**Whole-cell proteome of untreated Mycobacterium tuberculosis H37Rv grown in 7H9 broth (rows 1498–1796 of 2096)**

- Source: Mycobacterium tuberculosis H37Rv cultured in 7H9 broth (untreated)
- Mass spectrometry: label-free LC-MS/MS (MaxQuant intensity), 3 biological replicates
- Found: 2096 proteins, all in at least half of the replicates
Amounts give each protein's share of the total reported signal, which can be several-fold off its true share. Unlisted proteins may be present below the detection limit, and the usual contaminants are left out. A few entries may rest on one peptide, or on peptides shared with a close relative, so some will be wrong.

| Rank | Gene or accession | Protein | Amount (ppm) | Detected in |
| --- | --- | --- | --- | --- |
| 1498 | fadD4 | Probable fatty-acid-CoA ligase FadD4 (fatty-acid-CoA synthetase) (fatty-acid-CoA synthase) | 41 | 3/3 |
| 1499 | hsp | Heat shock protein Hsp (heat-stress-induced ribosome-binding protein A) | 40 | 3/3 |
| 1500 | Rv2000 | Uncharacterized protein Rv2000 | 40 | 3/3 |
| 1501 | glnA3 | Probable glutamine synthetase GlnA3 (glutamine synthase) (GS-I) | 40 | 3/3 |
| 1502 | Rv0184 | Conserved hypothetical protein | 40 | 3/3 |
| 1503 | Rv0272c | Unknown protein | 40 | 3/3 |
| 1504 | Rv0713 | Probable conserved transmembrane protein | 40 | 3/3 |
| 1505 | lipV | Lipase LipV | 40 | 3/3 |
| 1506 | trxB1 | Probable thioredoxin TrxB1 | 40 | 3/3 |
| 1507 | Rv1342c | Uncharacterized protein Rv1342c | 40 | 3/3 |
| 1508 | Rv0825c | Conserved protein | 40 | 3/3 |
| 1509 | Rv1580c | Probable PhiRv1 phage protein | 40 | 2/3 |
| 1510 | lpdA | NAD(P)H dehydrogenase (quinone) | 39 | 3/3 |
| 1511 | mycP3 | Mycosin-3 | 39 | 3/3 |
| 1512 | mog | Probable molybdopterin biosynthesis Mog protein | 39 | 3/3 |
| 1513 | Rv1061 | Conserved protein | 39 | 3/3 |
| 1514 | nuoA | NADH-quinone oxidoreductase subunit A | 39 | 3/3 |
| 1515 | Rv0530A | Conserved protein | 39 | 2/3 |
| 1516 | punA | Purine nucleoside phosphorylase | 39 | 3/3 |
| 1517 | Rv0939 | Possible bifunctional enzyme: 2-hydroxyhepta-2 | 39 | 3/3 |
| 1518 | regX3 | Sensory transduction protein RegX3 | 39 | 3/3 |
| 1519 | glfT1 | Galactofuranosyltransferase GlfT1 | 39 | 3/3 |
| 1520 | dxr | 1-deoxy-D-xylulose 5-phosphate reductoisomerase | 39 | 3/3 |
| 1521 | Rv1977 | Conserved protein | 39 | 3/3 |
| 1522 | tsaD | tRNA N6-adenosine threonylcarbamoyltransferase | 39 | 3/3 |
| 1523 | Rv0426c | Possible transmembrane protein | 38 | 2/3 |
| 1524 | Rv1362c | Uncharacterized protein Rv1362c | 38 | 3/3 |
| 1525 | Rv3092c | Probable conserved integral membrane protein | 38 | 3/3 |
| 1526 | stf0 | Trehalose 2-sulfotransferase | 38 | 3/3 |
| 1527 | celA1 | Possible cellulase CelA1 (endoglucanase) (endo-1 | 38 | 3/3 |
| 1528 | fadE31 | Probable acyl-CoA dehydrogenase FadE31 | 38 | 3/3 |
| 1529 | Rv2183c | Conserved protein | 38 | 3/3 |
| 1530 | echA7 | Probable enoyl-CoA hydratase EchA7 (enoyl hydrase) (unsaturated acyl-CoA hydratase) (crotonase) | 38 | 3/3 |
| 1531 | Rv1410c | Triacylglyceride transporter Rv1410c | 38 | 3/3 |
| 1532 | egtD | Histidine N-alpha-methyltransferase | 38 | 3/3 |
| 1533 | Rv3779 | Probable conserved transmembrane protein alanine and leucine rich | 38 | 3/3 |
| 1534 | Rv2474c | Uncharacterized protein | 38 | 3/3 |
| 1535 | xseA | Exodeoxyribonuclease 7 large subunit | 38 | 3/3 |
| 1536 | Rv3483c | Possible exported protein | 38 | 3/3 |
| 1537 | Rv2557 | Uncharacterized protein Rv2557 | 37 | 3/3 |
| 1538 | Rv3207c | Conserved protein | 37 | 3/3 |
| 1539 | clpS | ATP-dependent Clp protease adapter protein ClpS | 37 | 3/3 |
| 1540 | Rv2342 | Conserved hypothetical protein | 37 | 2/3 |
| 1541 | aftA | Galactan 5-O-arabinofuranosyltransferase | 37 | 3/3 |
| 1542 | fadD5 | Probable fatty-acid-CoA ligase FadD5 (fatty-acid-CoA synthetase) (fatty-acid-CoA synthase) | 37 | 3/3 |
| 1543 | Rv0238 | Possible transcriptional regulatory protein (probably TetR-family) | 37 | 3/3 |
| 1544 | Rv1531 | Conserved protein | 37 | 3/3 |
| 1545 | Rv1322A | Conserved protein | 37 | 2/3 |
| 1546 | cobIJ | Cobalamin biosynthesis protein CobIJ | 36 | 3/3 |
| 1547 | Rv0968 | Uncharacterized protein Rv0968 | 36 | 3/3 |
| 1548 | Rv1516c | Probable sugar transferase | 36 | 3/3 |
| 1549 | Rv2658c | Uncharacterized protein Rv2658c | 36 | 3/3 |
| 1550 | Rv2001 | Uncharacterized protein Rv2001 | 36 | 3/3 |
| 1551 | relE | Toxin RelE | 36 | 3/3 |
| 1552 | Rv1179c | Unknown protein | 36 | 3/3 |
| 1553 | menG | Demethylmenaquinone methyltransferase | 36 | 2/3 |
| 1554 | vapB2 | Antitoxin VapB2 | 36 | 3/3 |
| 1555 | mprB | Signal transduction histidine-protein kinase/phosphatase MprB | 36 | 3/3 |
| 1556 | ogt | Methylated-DNA--protein-cysteine methyltransferase | 36 | 3/3 |
| 1557 | moaE2 | Molybdopterin molybdenumtransferase 2 | 36 | 3/3 |
| 1558 | Rv2042c | Conserved protein | 36 | 3/3 |
| 1559 | miaB | tRNA-2-methylthio-N(6)-dimethylallyladenosine synthase | 36 | 3/3 |
| 1560 | sseB | Putative thiosulfate sulfurtransferase SseB | 36 | 3/3 |
| 1561 | recN | DNA repair protein RecN | 36 | 3/3 |
| 1562 | glnA4 | Probable glutamine synthetase GlnA4 (glutamine synthase) (GS-II) | 35 | 2/3 |
| 1563 | glgX | Glycogen operon protein GlgX homolog | 35 | 3/3 |
| 1564 | Rv2569c | Uncharacterized protein Rv2569c | 35 | 3/3 |
| 1565 | Rv3482c | Probable conserved membrane protein | 35 | 3/3 |
| 1566 | Rv0310c | Conserved protein | 35 | 3/3 |
| 1567 | Rv3916c | Acetyltransferase | 35 | 3/3 |
| 1568 | Rv1944c | Conserved protein | 35 | 3/3 |
| 1569 | bglS | Probable beta-glucosidase BglS (gentiobiase) (cellobiase) (beta-D-glucoside glucohydrolase) | 35 | 3/3 |
| 1570 | plcA | Phospholipase C A | 35 | 2/3 |
| 1571 | Rv3031 | Probable 1,4-alpha-glucan branching enzyme Rv3031 | 35 | 3/3 |
| 1572 | mycP1 | Mycosin-1 | 34 | 3/3 |
| 1573 | pimA | Phosphatidyl-myo-inositol mannosyltransferase | 34 | 3/3 |
| 1574 | vapB32 | Antitoxin VapB32 | 34 | 3/3 |
| 1575 | pta | Phosphate acetyltransferase | 34 | 3/3 |
| 1576 | Rv3695 | Possible conserved membrane protein | 34 | 3/3 |
| 1577 | dnaG | DNA primase | 34 | 3/3 |
| 1578 | Rv1473 | Probable macrolide-transport ATP-binding protein ABC transporter | 34 | 3/3 |
| 1579 | Rv2843 | Probable conserved transmembrane alanine rich protein | 34 | 3/3 |
| 1580 | vapB12 | Putative antitoxin VapB12 | 34 | 3/3 |
| 1581 | Rv1847 | Putative esterase Rv1847 | 34 | 3/3 |
| 1582 | Rv0999 | Unknown protein | 34 | 3/3 |
| 1583 | pptH | [Acyl-carrier-protein] phosphodiesterase PptH | 34 | 3/3 |
| 1584 | Rv1290c | Uncharacterized protein Rv1290c | 34 | 3/3 |
| 1585 | narH | Probable respiratory nitrate reductase (beta chain) NarH | 34 | 3/3 |
| 1586 | Rv3603c | Conserved hypothetical alanine and leucine rich protein | 34 | 3/3 |
| 1587 | lpqT | Putative lipoprotein LpqT | 34 | 3/3 |
| 1588 | Rv0986 | Uncharacterized ABC transporter ATP-binding protein Rv0986 | 34 | 3/3 |
| 1589 | hisN | Histidinol-phosphatase | 34 | 3/3 |
| 1590 | Rv0025 | Uncharacterized protein Rv0025 | 34 | 3/3 |
| 1591 | thiO | Possible thiamine biosynthesis oxidoreductase ThiO | 33 | 3/3 |
| 1592 | Rv0830 | Putative S-adenosyl-L-methionine-dependent methyltransferase Rv0830 | 33 | 3/3 |
| 1593 | mutT4 | Putative mutator protein MutT4 | 33 | 3/3 |
| 1594 | Rv2989 | Probable transcriptional regulatory protein | 33 | 3/3 |
| 1595 | lepB | Signal peptidase I | 33 | 3/3 |
| 1596 | Rv2184c | Protein Rv2184c | 33 | 2/3 |
| 1597 | Rv0769 | Uncharacterized oxidoreductase Rv0769 | 33 | 3/3 |
| 1598 | Rv0303 | Probable dehydrogenase/reductase | 33 | 3/3 |
| 1599 | ruvB | Holliday junction branch migration complex subunit RuvB | 33 | 2/3 |
| 1600 | purF | Amidophosphoribosyltransferase | 33 | 3/3 |
| 1601 | ureG | Urease accessory protein UreG | 33 | 2/3 |
| 1602 | Rv0348 | Possible transcriptional regulatory protein | 33 | 3/3 |
| 1603 | Rv0188 | Probable conserved transmembrane protein | 32 | 2/3 |
| 1604 | dosT | Oxygen sensor histidine kinase response regulator DosT | 32 | 3/3 |
| 1605 | darT | DNA ADP-ribosyl transferase | 32 | 3/3 |
| 1606 | ccsA | Possible cytochrome C-type biogenesis protein CcsA | 32 | 3/3 |
| 1607 | Rv2263 | Possible oxidoreductase | 32 | 3/3 |
| 1608 | Rv2114 | Conserved protein | 32 | 3/3 |
| 1609 | Rv2368c | PhoH-like protein | 32 | 3/3 |
| 1610 | Rv1287 | Putative HTH-type transcriptional regulator Rv1287 | 32 | 3/3 |
| 1611 | Rv1458c | Probable unidentified antibiotic-transport ATP-binding protein ABC transporter | 32 | 3/3 |
| 1612 | cyp142 | Steroid C26-monooxygenase | 32 | 3/3 |
| 1613 | msrA | Peptide methionine sulfoxide reductase MsrA | 31 | 3/3 |
| 1614 | Rv1742 | Unknown protein | 31 | 3/3 |
| 1615 | patA | Phosphatidylinositol mannoside acyltransferase | 31 | 3/3 |
| 1616 | Rv1100 | Conserved protein | 31 | 3/3 |
| 1617 | Rv2387 | Conserved protein | 31 | 3/3 |
| 1618 | Rv2235 | Uncharacterized SURF1-like protein Rv2235 | 31 | 3/3 |
| 1619 | Rv2597 | Uncharacterized protein Rv2597 | 31 | 2/3 |
| 1620 | nadD | Probable nicotinate-nucleotide adenylyltransferase | 31 | 3/3 |
| 1621 | Rv0029 | Conserved hypothetical protein | 31 | 3/3 |
| 1622 | Rv3412 | Uncharacterized protein Rv3412 | 31 | 3/3 |
| 1623 | tatD | Uncharacterized metal-dependent hydrolase TatD | 31 | 3/3 |
| 1624 | cyp125 | Steroid C26-monooxygenase | 31 | 3/3 |
| 1625 | darG | DNA ADP-ribosyl glycohydrolase | 31 | 3/3 |
| 1626 | mutT3 | Putative 8-oxo-dGTP diphosphatase 3 | 31 | 2/3 |
| 1627 | Rv0027 | Uncharacterized protein Rv0027 | 31 | 3/3 |
| 1628 | lipO | Probable esterase LipO | 30 | 3/3 |
| 1629 | Rv2073c | Uncharacterized oxidoreductase Rv2073c | 30 | 3/3 |
| 1630 | Rv1865c | Probable short-chain type dehydrogenase | 30 | 3/3 |
| 1631 | Rv0501 | Uncharacterized protein Rv0501 | 30 | 3/3 |
| 1632 | cmk | Cytidylate kinase | 30 | 3/3 |
| 1633 | lpqM | Possible lipoprotein peptidase LpqM | 30 | 3/3 |
| 1634 | Rv2672 | Possible secreted protease | 30 | 3/3 |
| 1635 | Rv1084 | Conserved protein | 30 | 3/3 |
| 1636 | trpD | Anthranilate phosphoribosyltransferase | 30 | 3/3 |
| 1637 | Rv3677c | Possible hydrolase | 30 | 2/3 |
| 1638 | plsB | Glycerol-3-phosphate acyltransferase | 30 | 3/3 |
| 1639 | Rv3034c | Probable acetyltransferase Rv3034c | 30 | 3/3 |
| 1640 | Rv1810 | Conserved protein | 29 | 3/3 |
| 1641 | vapC45 | Putative ribonuclease VapC45 | 29 | 3/3 |
| 1642 | aspC | Alanine aminotransferase | 29 | 3/3 |
| 1643 | Rv0996 | Probable conserved transmembrane protein | 29 | 3/3 |
| 1644 | Rv3753c | Protein Rv3753c | 29 | 3/3 |
| 1645 | Rv3644c | Possible DNA polymerase | 29 | 3/3 |
| 1646 | lpqZ | Probable lipoprotein LpqZ | 29 | 3/3 |
| 1647 | Rv3837c | Probable phosphoglycerate mutase (phosphoglyceromutase) (phosphoglycerate phosphomutase) | 29 | 3/3 |
| 1648 | mce4D | Mce-family protein Mce4D | 29 | 3/3 |
| 1649 | Rv1097c | Probable membrane glycine and proline rich protein | 29 | 3/3 |
| 1650 | Rv1367c | Protein Rv1367c | 29 | 3/3 |
| 1651 | murD | UDP-N-acetylmuramoylalanine--D-glutamate ligase | 29 | 3/3 |
| 1652 | coaD | Phosphopantetheine adenylyltransferase | 28 | 3/3 |
| 1653 | Rv0187 | Catechol O-methyltransferase | 28 | 3/3 |
| 1654 | upp | Uracil phosphoribosyltransferase | 28 | 2/3 |
| 1655 | mbtK | Lysine N-acyltransferase MbtK | 28 | 3/3 |
| 1656 | sepF | Cell division protein SepF | 28 | 3/3 |
| 1657 | Rv1019 | Probable transcriptional regulatory protein (probably TetR-family) | 28 | 3/3 |
| 1658 | Rv1586c | Probable PhiRv1 integrase | 28 | 3/3 |
| 1659 | metXA | Homoserine O-acetyltransferase | 28 | 3/3 |
| 1660 | ctpG | Probable cation-transporting ATPase G | 28 | 3/3 |
| 1661 | Rv0528 | Probable conserved transmembrane protein | 28 | 3/3 |
| 1662 | vapC46 | Ribonuclease VapC46 | 28 | 3/3 |
| 1663 | Rv1132 | Conserved membrane protein | 28 | 3/3 |
| 1664 | fadD24 | Probable fatty-acid-AMP ligase FadD24 (fatty-acid-AMP synthetase) (fatty-acid-AMP synthase) | 28 | 3/3 |
| 1665 | Rv3806c | Decaprenyl-phosphate phosphoribosyltransferase | 28 | 3/3 |
| 1666 | mazE6 | Antitoxin MazE6 | 28 | 3/3 |
| 1667 | Rv1025 | Conserved protein | 28 | 3/3 |
| 1668 | Rv3032A | Conserved protein | 27 | 3/3 |
| 1669 | ksgA | Ribosomal RNA small subunit methyltransferase A | 27 | 3/3 |
| 1670 | alr | Alanine racemase | 27 | 3/3 |
| 1671 | glbO | Group 2 truncated hemoglobin GlbO | 27 | 3/3 |
| 1672 | rsmI | Ribosomal RNA small subunit methyltransferase I | 27 | 3/3 |
| 1673 | Rv2926c | Uncharacterized protein Rv2926c | 27 | 3/3 |
| 1674 | Rv2366c | UPF0053 protein Rv2366c | 27 | 3/3 |
| 1675 | cydC | Probable component linked with the assembly of cytochrome transport transmembrane ATP-binding protein ABC transporter CydC | 27 | 3/3 |
| 1676 | fadB5 | Possible oxidoreductase FadB5 | 27 | 3/3 |
| 1677 | rip1 | Zinc metalloprotease Rip1 | 27 | 3/3 |
| 1678 | Rv2113 | Probable integral membrane protein | 27 | 3/3 |
| 1679 | idsA2 | (2E,6E)-farnesyl diphosphate synthase | 27 | 3/3 |
| 1680 | Rv1455 | Conserved protein | 26 | 3/3 |
| 1681 | folK | 2-amino-4-hydroxy-6-hydroxymethyldihydropteridine pyrophosphokinase | 26 | 3/3 |
| 1682 | cobH | Precorrin-8X methylmutase | 26 | 2/3 |
| 1683 | Rv2239c | Uncharacterized protein Rv2239c | 26 | 2/3 |
| 1684 | Rv1761c | Possible exported protein | 26 | 3/3 |
| 1685 | Rv0499 | Uncharacterized protein Rv0499 | 26 | 3/3 |
| 1686 | Rv3691 | Uncharacterized membrane protein Rv3691 | 26 | 3/3 |
| 1687 | rnpA | Ribonuclease P protein component | 26 | 3/3 |
| 1688 | Rv2664 | Hypothetical protein | 26 | 3/3 |
| 1689 | deoC | Deoxyribose-phosphate aldolase | 26 | 3/3 |
| 1690 | Rv2695 | Conserved hypothetical alanine rich protein | 26 | 3/3 |
| 1691 | Rv1591 | Uncharacterized protein Rv1591 | 26 | 3/3 |
| 1692 | arfC | Uncharacterized membrane protein ArfC | 25 | 2/3 |
| 1693 | vapC17 | Ribonuclease VapC17 | 25 | 3/3 |
| 1694 | lipW | Possible esterase LipW | 25 | 3/3 |
| 1695 | rodA | Peptidoglycan glycosyltransferase RodA | 25 | 3/3 |
| 1696 | mazF5 | Probable endoribonuclease MazF5 | 25 | 3/3 |
| 1697 | mutB | Probable methylmalonyl-CoA mutase large subunit | 25 | 2/3 |
| 1698 | Rv1691 | Conserved hypothetical protein | 25 | 3/3 |
| 1699 | prpR | HTH-type transcriptional regulator PrpR | 25 | 3/3 |
| 1700 | PE35 | PE family immunomodulator PE35 | 25 | 2/3 |
| 1701 | rocA | Probable pyrroline-5-carboxylate dehydrogenase RocA | 25 | 3/3 |
| 1702 | ctpH | Possible metal cation transporting P-type ATPase CtpH | 25 | 3/3 |
| 1703 | mbtM | Medium/long-chain-fatty-acid--[acyl-carrier-protein] ligase MbtM | 24 | 3/3 |
| 1704 | lipP | Probable esterase/lipase LipP | 24 | 3/3 |
| 1705 | Rv2242 | Uncharacterized protein Rv2242 | 24 | 3/3 |
| 1706 | ureA | Urease subunit gamma | 24 | 3/3 |
| 1707 | Rv1920 | Probable membrane protein | 24 | 3/3 |
| 1708 | Rv0817c | Probable conserved exported protein | 24 | 3/3 |
| 1709 | Rv0441c | Uncharacterized protein Rv0441c | 24 | 3/3 |
| 1710 | Rv3173c | Probable transcriptional regulatory protein (probably TetR/AcrR-family) | 24 | 3/3 |
| 1711 | oppA | Oligopeptide-binding protein OppA | 24 | 3/3 |
| 1712 | fadE32 | Probable acyl-CoA dehydrogenase FadE32 | 24 | 3/3 |
| 1713 | Rv3282 | Nucleoside triphosphate pyrophosphatase | 24 | 3/3 |
| 1714 | octT | Diglucosylglycerate octanoyltransferase | 24 | 3/3 |
| 1715 | ansP2 | L-asparagine permease 2 | 24 | 3/3 |
| 1716 | tcrX | Probable transcriptional regulatory protein TcrX | 23 | 3/3 |
| 1717 | lrpA | HTH-type transcriptional regulator LrpA | 23 | 3/3 |
| 1718 | mce1A | Mce-family protein Mce1A | 23 | 3/3 |
| 1719 | Rv3548c | Probable short-chain type dehydrogenase/reductase | 23 | 3/3 |
| 1720 | mutT2 | Putative 8-oxo-dGTP diphosphatase 2 | 23 | 3/3 |
| 1721 | nnr | Bifunctional NAD(P)H-hydrate repair enzyme Nnr | 23 | 3/3 |
| 1722 | rsdA | Anti-sigma-D factor RsdA | 23 | 3/3 |
| 1723 | Rv0857 | Conserved hypothetical protein | 23 | 2/3 |
| 1724 | Rv3369 | Conserved protein | 23 | 3/3 |
| 1725 | htdZ | 3-hydroxyacyl-thioester dehydratase Z | 23 | 2/3 |
| 1726 | Rv0911 | Conserved protein | 23 | 3/3 |
| 1727 | glyA2 | Serine hydroxymethyltransferase 2 | 23 | 3/3 |
| 1728 | Rv2169c | Probable conserved transmembrane protein | 23 | 3/3 |
| 1729 | eccB2 | ESX-2 secretion system ATPase EccB2 | 23 | 3/3 |
| 1730 | papA3 | Acyltransferase PapA3 | 22 | 3/3 |
| 1731 | Rv2003c | Uncharacterized protein Rv2003c | 22 | 3/3 |
| 1732 | ethR | HTH-type transcriptional regulator EthR | 22 | 3/3 |
| 1733 | PPE20 | Uncharacterized PPE family protein PPE20 | 22 | 3/3 |
| 1734 | Rv1762c | Encapsulin nanocompartment protein Rv1762c | 22 | 3/3 |
| 1735 | trmB | tRNA (guanine-N(7)-)-methyltransferase | 22 | 3/3 |
| 1736 | Rv1828 | Uncharacterized HTH-type transcriptional regulator Rv1828 | 22 | 3/3 |
| 1737 | ligC | DNA ligase C | 22 | 2/3 |
| 1738 | Rv3259 | Conserved hypothetical protein | 22 | 3/3 |
| 1739 | lppU | Probable lipoprotein LppU | 22 | 3/3 |
| 1740 | Rv0311 | Unknown protein | 22 | 3/3 |
| 1741 | Rv1341 | dITP/XTP pyrophosphatase | 22 | 3/3 |
| 1742 | uvrD2 | ATP-dependent DNA helicase UvrD2 | 22 | 3/3 |
| 1743 | prfA | Peptide chain release factor 1 | 21 | 3/3 |
| 1744 | Rv0236A | Putative secreted protein Rv0236A | 21 | 2/3 |
| 1745 | Rv2739c | Possible alanine rich transferase | 21 | 3/3 |
| 1746 | mmpL4 | Siderophore exporter MmpL4 | 21 | 3/3 |
| 1747 | Rv0406c | Beta lactamase like protein | 21 | 3/3 |
| 1748 | ephE | Possible epoxide hydrolase EphE (epoxide hydratase) (arene-oxide hydratase) | 21 | 3/3 |
| 1749 | ggtA | Probable bifunctional acylase GgtA: cephalosporin acylase (GL-7ACA acylase) + gamma-glutamyltranspeptidase (GGT) | 21 | 3/3 |
| 1750 | Rv0364 | Uncharacterized membrane protein Rv0364 | 21 | 3/3 |
| 1751 | fadE27 | Acyl-CoA dehydrogenase FadE27 | 21 | 3/3 |
| 1752 | cysE | Serine acetyltransferase | 21 | 3/3 |
| 1753 | Rv1823 | UPF0749 protein Rv1823 | 21 | 3/3 |
| 1754 | vapC24 | Ribonuclease VapC24 | 21 | 3/3 |
| 1755 | Rv0232 | Probable transcriptional regulatory protein (probably TetR/AcrR-family) | 21 | 3/3 |
| 1756 | Rv2553c | Probable conserved membrane protein | 21 | 3/3 |
| 1757 | holA | Probable DNA polymerase III subunit delta | 21 | 3/3 |
| 1758 | Rv3005c | DoxX family protein | 21 | 2/3 |
| 1759 | pimB | GDP-mannose-dependent alpha-(1-6)-phosphatidylinositol monomannoside mannosyltransferase | 21 | 2/3 |
| 1760 | pdtaS | Sensor histidine kinase PdtaS | 21 | 3/3 |
| 1761 | Rv1045 | Hypothetical protein | 21 | 3/3 |
| 1762 | cysG |  | 21 | 2/3 |
| 1763 | Rv1898 | UPF0045 protein Rv1898 | 21 | 2/3 |
| 1764 | Rv3591c | Possible hydrolase | 20 | 3/3 |
| 1765 | Rv2325c | Uncharacterized protein Rv2325c | 20 | 2/3 |
| 1766 | Rv0386 | Probable transcriptional regulatory protein (probably LuxR/UhpA-family) | 20 | 3/3 |
| 1767 | oppB | Oligopeptide transport system permease protein OppB | 20 | 2/3 |
| 1768 | Rv1749c | Possible integral membrane protein | 20 | 3/3 |
| 1769 | Rv0948c | Intracellular chorismate mutase | 20 | 3/3 |
| 1770 | cyp136 | Putative cytochrome P450 136 | 20 | 3/3 |
| 1771 | Rv0537c | Probable integral membrane protein | 20 | 3/3 |
| 1772 | Rv0201c | Conserved protein | 20 | 3/3 |
| 1773 | Rv2690c | Probable conserved integral membrane alanine and valine and leucine rich protein | 20 | 3/3 |
| 1774 | Rv2775 | Probable N-acetyltransferase Rv2775 | 20 | 2/3 |
| 1775 | Rv2893 | Possible oxidoreductase | 20 | 3/3 |
| 1776 | pks10 | Polyketide synthase-like Pks10 | 20 | 3/3 |
| 1777 | cobG | Precorrin-3B synthase CobG | 20 | 3/3 |
| 1778 | Rv1546 | Uncharacterized protein Rv1546 | 20 | 2/3 |
| 1779 | deoA | Thymidine phosphorylase | 20 | 3/3 |
| 1780 | mptA | Alpha-(1->6)-mannopyranosyltransferase A | 20 | 3/3 |
| 1781 | obg | GTPase Obg | 20 | 2/3 |
| 1782 | Rv1050 | Probable oxidoreductase | 19 | 3/3 |
| 1783 | PPE60 | PE family protein PPE60 | 19 | 3/3 |
| 1784 | Rv1730c | Possible penicillin-binding protein | 19 | 3/3 |
| 1785 | lprE | Putative lipoprotein LprE | 19 | 2/3 |
| 1786 | Rv3488 | Transcriptional regulator Rv3488 | 19 | 3/3 |
| 1787 | mmcO | Multicopper oxidase MmcO | 19 | 3/3 |
| 1788 | accD3 | Probable biotin-dependent acyl-coenzyme A carboxylase beta3 subunit | 19 | 3/3 |
| 1789 | Rv2616 | Conserved protein | 19 | 3/3 |
| 1790 | Rv0093c | Uncharacterized protein Rv0093c | 19 | 3/3 |
| 1791 | sadH | Putative oxidoreductase SadH | 19 | 3/3 |
| 1792 | Rv0870c | Possible conserved integral membrane protein | 19 | 3/3 |
| 1793 | papA2 | Trehalose-2-sulfate acyltransferase PapA2 | 19 | 3/3 |
| 1794 | Rv1278 | Uncharacterized protein Rv1278 | 19 | 3/3 |
| 1795 | mce4B | Mce-family protein Mce4B | 19 | 3/3 |
| 1796 | Rv1812c | NADH dehydrogenase-like protein Rv1812c | 19 | 3/3 |